Plasma polar metabolites in children with moderate-to-severe versus mild ulcerative colitis at diagnosis

Plasma from treatment-naive children with newly diagnosed ulcerative colitis was grouped by the Pediatric Ulcerative Colitis Activity Index into moderate-to-severe and mild disease. Polar metabolites were measured by HILIC positive-mode mass spectrometry. Each sample comes from a different child, so the comparison is between patients rather than within them.

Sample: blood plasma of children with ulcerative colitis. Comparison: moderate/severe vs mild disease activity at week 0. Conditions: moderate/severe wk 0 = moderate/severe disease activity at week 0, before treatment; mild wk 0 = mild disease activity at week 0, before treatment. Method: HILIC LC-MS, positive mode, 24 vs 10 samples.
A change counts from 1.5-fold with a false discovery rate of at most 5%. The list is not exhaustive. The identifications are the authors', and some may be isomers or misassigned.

Of 278 compounds tested, 1 was higher and 2 lower in “moderate/severe wk 0” than in “mild wk 0”.

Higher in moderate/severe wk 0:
Cer 18:1;O2/16:0: 1.5×, 23/24 agree.

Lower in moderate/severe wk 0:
Homoarginine: 2.3×, 24/24 agree; 3-Methylhistidine: 1.8×, 23/24 agree.

Homoarginine, a nitric-oxide-related amino acid, and 3-methylhistidine, which reflects muscle protein breakdown and meat intake, are lower with more severe disease, while ceramide d18:1/16:0 is higher. Differences in diet, appetite and weight loss between sicker and milder patients may contribute alongside inflammation itself.